## Proteins in healthy horse synovial fluid after low-abundance protein enrichment (1 to 335 of 671)

Synovial fluid was taken from the fetlock (metacarpophalangeal) joints of horses at an abattoir whose joints showed no gross changes. It was collected after death, treated with hyaluronidase to break down its viscous hyaluronan, and enriched for low-abundance proteins on combinatorial peptide ligand beads before digestion and mass spectrometry. These samples served as the healthy reference in a study comparing osteoarthritis, osteochondrosis and septic arthritis.

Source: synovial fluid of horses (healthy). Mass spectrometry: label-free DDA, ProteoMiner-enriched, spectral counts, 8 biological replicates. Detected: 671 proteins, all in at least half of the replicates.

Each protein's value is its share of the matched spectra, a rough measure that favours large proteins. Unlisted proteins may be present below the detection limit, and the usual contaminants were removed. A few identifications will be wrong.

* C3 Complement C3 — 4.4%
* FN1 Fibronectin — 4.3%
* APOA1 Apolipoprotein A-I — 3.8%
* CLU Clusterin — 3.4%
* ALB Albumin — 2.7%
* LOC100059239 C4a anaphylatoxin — 2.4%
* F2 Prothrombin — 2.2%
* CFH Complement factor H — 2.1%
* ACTB Actin, cytoplasmic 1 — 1.7%
* GC Vitamin D-binding protein — 1.5%
* GSN Gelsolin — 1.3%
* C5 Complement C5 — 1.2%
* O97641 Fibrinogen A-alpha chain — 1.1%
* TLN1 Talin 1 — 1.1%
* APOA4 Apolipoprotein A-IV — 1%
* THBS4 Thrombospondin-4 — 0.96%
* VIM Vimentin — 0.92%
* ITIH2 Inter-alpha-trypsin inhibitor heavy chain 2 — 0.92%
* COMP Cartilage oligomeric matrix protein — 0.88%
* C4BPA Complement component 4 binding protein alpha — 0.85%
* ITIH1 Inter-alpha-trypsin inhibitor heavy chain H1 — 0.77%
* CP Ceruloplasmin — 0.76%
* ACAN Aggrecan core protein — 0.73%
* VTN Vitronectin — 0.73%
* PKM Pyruvate kinase — 0.72%
* FBLN1 Fibulin-1 — 0.71%
* IGHM Ig mu chain C region — 0.7%
* DCN Decorin — 0.63%
* F6VTD3 SMB domain-containing protein — 0.62%
* AMBP Protein AMBP — 0.6%
* LRP1 Prolow-density lipoprotein receptor-related protein 1 — 0.59%
* IQGAP1 Ras GTPase-activating-like protein IQGAP1 — 0.59%
* C8B Complement component C8 beta chain — 0.56%
* HABP2 Factor VII-activating protease — 0.56%
* ITIH4 Inter-alpha-trypsin inhibitor heavy chain 4 — 0.55%
* F13A1 Coagulation factor XIII A chain — 0.53%
* FGG Fibrinogen gamma chain — 0.51%
* PCOLCE Procollagen C-endopeptidase enhancer — 0.49%
* A2M Alpha-2-macroglobulin — 0.47%
* LUM Lumican — 0.46%
* PYGB Alpha-1,4 glucan phosphorylase — 0.46%
* C8A Complement C8 alpha chain — 0.45%
* ECM1 Extracellular matrix protein 1 — 0.45%
* IGHC1 Immunoglobulin gamma 1 heavy chain constant region — 0.44%
* APOB Apolipoprotein B — 0.44%
* ITGBL1 Integrin beta-like protein 1 — 0.43%
* H9GZT5 Ig-like domain-containing protein — 0.41%
* ACTN4 F-actin cross-linking protein — 0.4%
* AHNAK AHNAK nucleoprotein — 0.4%
* SERPIND1 Serpin family D member 1 — 0.39%
* TUBB4A Tubulin beta chain — 0.38%
* C1S Complement C1s subcomponent — 0.37%
* TUBA1A Tubulin alpha chain — 0.37%
* KNG1 Thiol proteinase inhibitor — 0.35%
* EFEMP1 EGF-containing fibulin-like extracellular matrix protein 1 — 0.35%
* NUCB1 Nucleobindin-1 — 0.34%
* SERPINA1 Serpin family A member 1 — 0.34%
* FLNA Filamin A — 0.33%
* PLG Plasminogen — 0.33%
* hrg Histidine-rich glycoprotein — 0.32%
* C6 Complement component C6 — 0.32%, detected in 6 of 8
* DPYSL2 Dihydropyrimidinase-related protein 2 — 0.31%
* APOE Apolipoprotein E — 0.31%
* QSOX1 Sulfhydryl oxidase — 0.31%
* TGFBI Transforming growth factor-beta-induced protein ig-h3 — 0.3%
* HSPA8 Heat shock cognate 71 kDa protein — 0.3%
* UBA1 Ubiquitin-like modifier-activating enzyme 1 — 0.29%
* PLTP Phospholipid transfer protein — 0.29%
* GAPDH Glyceraldehyde-3-phosphate dehydrogenase — 0.28%
* C7 Complement component C7 — 0.28%, detected in 7 of 8
* AFM Afamin — 0.27%
* C1R Complement C1r subcomponent — 0.27%
* G6PD Glucose-6-phosphate 1-dehydrogenase — 0.27%
* A0A3Q2LBP6 Complement factor D — 0.26%
* EEF1A1 Elongation factor 1-alpha 1 — 0.26%
* AHSG Alpha-2-HS-glycoprotein — 0.25%
* FMOD Fibromodulin — 0.25%
* COL6A3 Collagen alpha-3(VI) chain — 0.25%
* SERPINF1 Serpin family F member 1 — 0.25%
* ITIH3 Inter-alpha-trypsin inhibitor heavy chain H3 — 0.25%
* CFP Complement factor properdin — 0.25%
* C9 Complement component C9 — 0.24%
* TF Serotransferrin — 0.24%
* ENO1 phosphopyruvate hydratase — 0.24%
* APOA2 Apolipoprotein A-II — 0.24%
* CFL1 Cofilin 1 — 0.23%
* HSPB1 Heat shock protein beta-1 — 0.23%
* YWHAQ 14-3-3 protein theta — 0.23%
* IGFBP6 Insulin-like growth factor-binding protein 6 — 0.23%
* ALDH1L1 10-formyltetrahydrofolate dehydrogenase — 0.22%
* SERPINA3 Serpin family A member 3 — 0.22%
* RHOA Ras homolog family member A — 0.22%
* APOH Beta-2-glycoprotein 1 — 0.22%
* SPP1 Secreted phosphoprotein 1 — 0.22%
* EFEMP2 EGF-containing fibulin-like extracellular matrix protein 2 — 0.22%
* COL14A1 Collagen alpha-1(XIV) chain — 0.21%, detected in 7 of 8
* Q7M2U4 Fibrinogen alpha chain — 0.21%
* PON1 Paraoxonase — 0.21%
* CD5L CD5 molecule like — 0.2%
* CLTC Clathrin heavy chain — 0.2%
* HNRNPK Heterogeneous nuclear ribonucleoprotein K — 0.2%
* APOD Apolipoprotein D — 0.2%
* EIF4A1 RNA helicase — 0.2%
* WDR1 WD repeat-containing protein 1 — 0.2%
* BGN Biglycan — 0.19%
* PCOLCE2 Procollagen C-endopeptidase enhancer 2 — 0.19%
* MTHFD1 C-1-tetrahydrofolate synthase, cytoplasmic — 0.19%
* DKK3 Dickkopf-related protein 3 — 0.19%
* CILP Cartilage intermediate layer protein — 0.18%
* A0A1S6YBX5 Galectin — 0.18%
* SERPINA10 Serpin family A member 10 — 0.18%
* LOC106783161 Sushi domain-containing protein — 0.18%
* EEF2 Elongation factor 2 — 0.18%
* LOC100050685 Carboxylic ester hydrolase — 0.18%
* CHI3L1 Chitinase-3-like protein 1 — 0.18%
* TPM4 Tropomyosin alpha-4 chain — 0.17%
* CKB Creatine kinase B-type — 0.17%
* CTSB Cathepsin B — 0.17%
* A0A3Q2HKL5 Calmodulin 1 — 0.17%
* GDA Guanine deaminase — 0.17%
* CFI Complement factor I — 0.16%
* YWHAZ Tyrosine 3-monooxygenase/tryptophan 5-monooxygenase activation protein zeta — 0.16%
* HAPLN1 Hyaluronan and proteoglycan link protein 1 — 0.16%
* LGALS3BP Galectin-3-binding protein — 0.16%
* CPN2 Carboxypeptidase N subunit 2 — 0.16%
* YWHAB Tyrosine 3-monooxygenase/tryptophan 5-monooxygenase activation protein beta — 0.16%
* F12 Coagulation factor XII — 0.15%
* CD248 Endosialin — 0.15%
* ALDH1A1 Aldehyde dehydrogenase 1A1 — 0.15%, detected in 7 of 8
* GPLD1 Phosphatidylinositol-glycan-specific phospholipase D — 0.15%
* APOC3 Apolipoprotein C-III — 0.15%
* SNX2 Sorting nexin-2 — 0.14%, detected in 7 of 8
* CFB Complement factor B — 0.14%
* FBLN2 Fibulin-2 — 0.14%
* FERMT3 FERM domain containing kindlin 3 — 0.14%
* PCSK1N Proprotein convertase subtilisin/kexin type 1 inhibitor — 0.14%
* JCHAIN Joining chain of multimeric IgA and IgM — 0.14%
* YWHAE 14-3-3 protein epsilon — 0.14%
* KPNB1 Importin subunit beta-1 — 0.14%
* CHAD Chondroadherin — 0.14%
* UGDH UDP-glucose 6-dehydrogenase — 0.14%
* HBB Hemoglobin subunit beta — 0.14%, detected in 7 of 8
* ADIB Adiponectin B — 0.14%
* PROC Vitamin K-dependent protein C — 0.14%
* FASN Fatty acid synthase — 0.14%, detected in 5 of 8
* SERPINF2 Serpin family F member 2 — 0.14%
* USP5 Ubiquitin carboxyl-terminal hydrolase — 0.14%
* H2AC8 Histone H2B — 0.13%
* VAT1 Synaptic vesicle membrane protein VAT-1 homolog — 0.13%
* C8G TNF receptor associated factor 2 — 0.13%
* HPRT1 Hypoxanthine phosphoribosyltransferase — 0.13%
* SNX6 Sorting nexin — 0.13%, detected in 7 of 8
* CAPZB F-actin-capping protein subunit beta — 0.13%
* CDC42 Cell division control protein 42 homolog — 0.13%
* DPT Dermatopontin — 0.13%
* TAGLN2 Transgelin — 0.13%
* H1-4 H1.4 linker histone, cluster member — 0.13%
* A0A9L0S0G6 Actin, cytoplasmic 1 — 0.13%
* PRDX1 Peroxiredoxin-1 — 0.13%
* VCP Transitional endoplasmic reticulum ATPase — 0.13%
* LOC100061763 Pregnancy zone protein — 0.13%, detected in 6 of 8
* LDHA L-lactate dehydrogenase — 0.13%, detected in 7 of 8
* CNDP2 Cytosolic non-specific dipeptidase — 0.12%
* C1QB Adiponectin A — 0.12%
* DBNL Drebrin-like protein — 0.12%
* SERPINC1 Antithrombin-III — 0.12%
* ATP6V1B2 Vacuolar proton pump subunit B — 0.12%
* CAPZA2 F-actin-capping protein subunit alpha-2 — 0.12%
* HTRA4 HtrA serine peptidase 4 — 0.12%
* PPIA Peptidyl-prolyl cis-trans isomerase — 0.12%
* GPX3 Glutathione peroxidase — 0.12%
* F10 Coagulation factor X — 0.12%
* HSPB6 Heat shock protein beta-6 — 0.12%
* TUBB2A Tubulin beta chain — 0.12%
* P4HB Protein disulfide-isomerase — 0.11%
* CLEC11A C-type lectin domain family 11 member A — 0.11%
* PCBP1 Poly(rC) binding protein 1 — 0.11%
* SVEP1 Sushi, von Willebrand factor type A, EGF and pentraxin domain-containing protein 1 — 0.11%
* VPS35 Vacuolar protein sorting-associated protein 35 — 0.11%
* APRT Adenine phosphoribosyltransferase — 0.11%
* EHD2 EH domain containing 2 — 0.11%, detected in 6 of 8
* F6V5H1 Ig-like domain-containing protein — 0.11%
* A0A9L0RX39 Ig-like domain-containing protein — 0.11%
* C1QA Complement C1q subcomponent subunit A — 0.11%
* DDX39B Spliceosome RNA helicase DDX39B — 0.11%, detected in 7 of 8
* S100A4 Protein S100 — 0.11%
* K9KAK3 14-3-3 protein eta-like protein — 0.11%
* LOC100067869 Haptoglobin — 0.11%
* SNX5 Sorting nexin — 0.11%
* PRELP Proline and arginine rich end leucine rich repeat protein — 0.11%
* CORO1C Coronin — 0.11%, detected in 7 of 8
* SNED1 Sushi, nidogen and EGF-like domain-containing protein 1 — 0.1%
* TTR Transthyretin — 0.1%
* UAP1L1 UDP-N-acetylhexosamine pyrophosphorylase-like protein 1 — 0.1%
* A0A9R1SKR4 Adenosine kinase — 0.1%
* PLEC Plectin — 0.1%, detected in 7 of 8
* IQGAP2 IQ motif containing GTPase activating protein 2 — 0.1%, detected in 6 of 8
* F13B Coagulation factor XIII B chain — 0.1%
* RNASE4 Ribonuclease 4 — 0.099%
* ATP6V1A V-type proton ATPase catalytic subunit A — 0.098%
* STIP1 Stress-induced-phosphoprotein 1 — 0.098%
* A0A9R1SNF5 Phosphoglycerate kinase — 0.098%, detected in 7 of 8
* PPP2R1A Protein phosphatase 2 scaffold subunit Aalpha — 0.098%
* STAT1 Signal transducer and activator of transcription — 0.097%, detected in 6 of 8
* HSPA1B Heat shock protein family A (Hsp70) member 1B — 0.096%
* ANXA2 Annexin — 0.096%, detected in 7 of 8
* CTSD Cathepsin D — 0.096%
* CYTL1 Cytokine like 1 — 0.096%
* STAT3 Signal transducer and activator of transcription — 0.095%, detected in 6 of 8
* RAP1B small monomeric GTPase — 0.094%
* HK3 Hexokinase-3 — 0.093%, detected in 6 of 8
* CTSC Dipeptidyl peptidase 1 — 0.092%
* A0A9L0RSJ9 Histone H4 — 0.092%
* ASS1 Argininosuccinate synthase — 0.091%, detected in 7 of 8
* EEF1G Elongation factor 1-gamma — 0.091%
* ATIC Bifunctional purine biosynthesis protein ATIC — 0.09%, detected in 6 of 8
* H1-5 H1.5 linker histone, cluster member — 0.089%
* MYH9 Myosin-9 — 0.089%, detected in 5 of 8
* FBLN7 Fibulin-7 — 0.088%, detected in 7 of 8
* PAM Peptidylglycine alpha-amidating monooxygenase — 0.087%
* ACTA2 Actin alpha 2, smooth muscle — 0.087%
* HNRNPD Heterogeneous nuclear ribonucleoprotein D0 — 0.086%
* CORO1B Coronin — 0.085%
* FSCN1 Fascin — 0.085%
* ALDH9A1 4-trimethylaminobutyraldehyde dehydrogenase — 0.085%, detected in 7 of 8
* MYOC Myocilin — 0.085%, detected in 7 of 8
* CLIC1 Chloride intracellular channel protein 1 — 0.084%
* HHIPL2 HHIP like 2 — 0.083%, detected in 7 of 8
* KLKB1 Kallikrein B1 — 0.083%
* AKR1A1 Aldo-keto reductase family 1 member A1 — 0.082%, detected in 7 of 8
* ARF1 ARF GTPase 1 — 0.082%
* OMD Osteomodulin — 0.081%
* RBP4 Retinol-binding protein 4 — 0.081%, detected in 7 of 8
* A0A9L0RBQ7 Calreticulin — 0.081%, detected in 6 of 8
* A0A3Q2HJE2 Ig-like domain-containing protein — 0.08%, detected in 5 of 8
* TTLL12 Tubulin tyrosine ligase like 12 — 0.08%, detected in 6 of 8
* EIF5A Eukaryotic translation initiation factor 5A — 0.08%
* MYL6 Myosin light polypeptide 6 — 0.08%
* MFAP5 Microfibril associated protein 5 — 0.079%
* DYNC1H1 Cytoplasmic dynein 1 heavy chain 1 — 0.079%, detected in 5 of 8
* LOC100069299 adenosylhomocysteinase — 0.078%, detected in 7 of 8
* CSPG4 Chondroitin sulfate proteoglycan 4 — 0.077%, detected in 7 of 8
* LTBP4 Latent-transforming growth factor beta-binding protein 4 — 0.077%, detected in 7 of 8
* COL18A1 Collagen alpha-1(XVIII) chain — 0.077%
* AP2A1 AP-2 complex subunit alpha — 0.077%, detected in 7 of 8
* RHOG Rho-related GTP-binding protein RhoG — 0.074%
* ACTN1 Actinin alpha 1 — 0.073%
* HSP90AA1 Heat shock protein HSP 90-alpha — 0.072%, detected in 6 of 8
* THBS3 Thrombospondin-3 — 0.072%, detected in 7 of 8
* TPM3 Nucleoporin 210 like — 0.071%, detected in 7 of 8
* CAPG Macrophage-capping protein — 0.071%
* PABPC1 Polyadenylate-binding protein — 0.071%, detected in 7 of 8
* CTSZ Cathepsin Z — 0.071%
* HSPG2 Basement membrane-specific heparan sulfate proteoglycan core protein — 0.071%
* H2AC5 Histone H2A — 0.071%
* TUBA4A Tubulin alpha 4a — 0.07%
* ANXA1 Annexin A1 — 0.069%, detected in 7 of 8
* PTBP1 Polypyrimidine tract-binding protein 1 — 0.069%
* RAN GTP-binding nuclear protein Ran — 0.069%, detected in 7 of 8
* IGFBP2 Insulin-like growth factor-binding protein 2 — 0.069%
* CGREF1 Cell growth regulator with EF hand domain protein 1 — 0.067%
* CAPZA1 F-actin-capping protein subunit alpha — 0.067%
* WARS1 Tryptophan--tRNA ligase, cytoplasmic — 0.066%, detected in 6 of 8
* LCAT Phosphatidylcholine-sterol acyltransferase — 0.066%
* SNX1 Sorting nexin 1 — 0.066%, detected in 5 of 8
* CPN1 Carboxypeptidase N catalytic chain — 0.066%, detected in 7 of 8
* TPPP3 Tubulin polymerization-promoting protein family member 3 — 0.066%
* PSAP Prosaposin — 0.065%, detected in 7 of 8
* ADH5 Alcohol dehydrogenase class-3 — 0.065%
* AP1B1 AP complex subunit beta — 0.064%, detected in 6 of 8
* LOC100053249 glutathione transferase — 0.062%
* OGN Mimecan — 0.061%
* SRI Sorcin — 0.061%
* CAP1 Adenylyl cyclase-associated protein — 0.06%
* COL1A1 Collagen type I alpha 1 chain — 0.059%
* HCLS1 Hematopoietic cell-specific Lyn substrate 1 — 0.059%, detected in 6 of 8
* LTBP1 Latent-transforming growth factor beta-binding protein 1 — 0.059%, detected in 7 of 8
* PFKP ATP-dependent 6-phosphofructokinase — 0.058%, detected in 6 of 8
* RPSA Small ribosomal subunit protein uS2 — 0.056%
* MMP19 Matrix metalloproteinase-19 — 0.056%, detected in 5 of 8
* CRP Pentraxin family member — 0.055%, detected in 6 of 8
* CSE1L Exportin-2 — 0.055%, detected in 5 of 8
* COPB2 Coatomer subunit beta' — 0.055%, detected in 6 of 8
* CLIC5 Chloride intracellular channel protein — 0.055%
* SOD3 Superoxide dismutase — 0.054%
* F9 Coagulation factor IX — 0.054%, detected in 7 of 8
* FUCA1 Alpha-L-fucosidase — 0.054%
* GNB2 G protein subunit beta 2 — 0.054%
* SYNCRIP Synaptotagmin binding cytoplasmic RNA interacting protein — 0.053%, detected in 5 of 8
* MSN Moesin — 0.053%
* IGL Immmunoglobulin lambda light chain variable region — 0.053%, detected in 7 of 8
* A0A9L0RUW3 Ig-like domain-containing protein — 0.053%, detected in 7 of 8
* PGD 6-phosphogluconate dehydrogenase, decarboxylating — 0.052%, detected in 7 of 8
* BLVRB Biliverdin reductase B — 0.052%
* HNMT Histamine N-methyltransferase — 0.051%, detected in 7 of 8
* AEBP1 Adipocyte enhancer-binding protein 1 — 0.051%, detected in 6 of 8
* SERPING1 Serpin family G member 1 — 0.051%, detected in 7 of 8
* PPT1 Palmitoyl-protein thioesterase 1 — 0.051%
* PGFS Aldo-keto reductase family 1 member C23-like protein — 0.05%, detected in 7 of 8
* HBA Hemoglobin subunit alpha — 0.05%, detected in 4 of 8
* MAPRE1 Microtubule-associated protein RP/EB family member 1 — 0.049%, detected in 6 of 8
* Spi2-10 Alpha-1-antitrypsin — 0.049%
* CORO7 Coronin — 0.049%, detected in 4 of 8
* PRDX2 Peroxiredoxin-2 — 0.048%, detected in 4 of 8
* CST3 Cystatin C — 0.048%
* IPO5 Importin 5 — 0.048%, detected in 6 of 8
* CORO1A Coronin — 0.048%, detected in 7 of 8
* PROZ Vitamin K-dependent protein Z — 0.047%, detected in 7 of 8
* PFKL ATP-dependent 6-phosphofructokinase — 0.047%, detected in 6 of 8
* NARS1 Asparagine--tRNA ligase, cytoplasmic — 0.046%, detected in 6 of 8
* MFGE8 Milk fat globule EGF and factor V/VIII domain containing — 0.046%
* NCF1 Neutrophil cytosolic factor 1 — 0.046%, detected in 4 of 8
* PPP1CA Serine/threonine-protein phosphatase — 0.046%, detected in 7 of 8
* OAF Out at first protein homolog — 0.046%
* DCTN2 Dynactin subunit 2 — 0.045%
* EHD4 EH domain containing 4 — 0.045%, detected in 6 of 8
* PROS1 Vitamin K-dependent protein S — 0.045%, detected in 7 of 8
* PREP Prolyl endopeptidase — 0.045%, detected in 6 of 8
* A0A9L0TEW1 Uncharacterized protein — 0.045%
* RPS3A Small ribosomal subunit protein eS1 — 0.044%, detected in 7 of 8
* H3-3B Histone H3 — 0.044%
* RAB5C small monomeric GTPase — 0.044%, detected in 6 of 8
* LGALS3 Galectin — 0.044%, detected in 7 of 8
* CAPN2 Calpain-2 catalytic subunit — 0.043%
* MFAP4 Microfibril-associated glycoprotein 4 — 0.043%
* HEBP1 Heme-binding protein 1 — 0.043%, detected in 7 of 8
* FETUB Fetuin B — 0.042%, detected in 4 of 8
* GMFG Glia maturation factor gamma — 0.042%
* PYGL Alpha-1,4 glucan phosphorylase — 0.042%, detected in 5 of 8
* HNRNPA3 Heterogeneous nuclear ribonucleoprotein A3 — 0.042%, detected in 4 of 8
* MINPP1 Multiple inositol polyphosphate phosphatase 1 — 0.041%, detected in 7 of 8
* ACTR3 Actin related protein 3 — 0.041%, detected in 6 of 8
* FSTL1 Follistatin-related protein 1 — 0.041%
* STK10 non-specific serine/threonine protein kinase — 0.041%
* SMS Spermine synthase — 0.04%, detected in 7 of 8

Values are each protein's share of the spectral counts, not absolute amounts. Much of the top of the list is plasma-derived, including complement C3, C4, C5 and factor H, prothrombin, fibrinogen, apolipoproteins and inter-alpha-trypsin inhibitor chains. Cartilage and joint matrix proteins also rank high, among them cartilage oligomeric matrix protein, thrombospondin-4, aggrecan, decorin and lumican. The bead enrichment compresses the natural abundance range, which is why albumin ranks lower than it would in untreated fluid. Cytoskeletal and glycolytic proteins such as actin, vimentin, talin and pyruvate kinase may partly reflect cells or post-mortem release.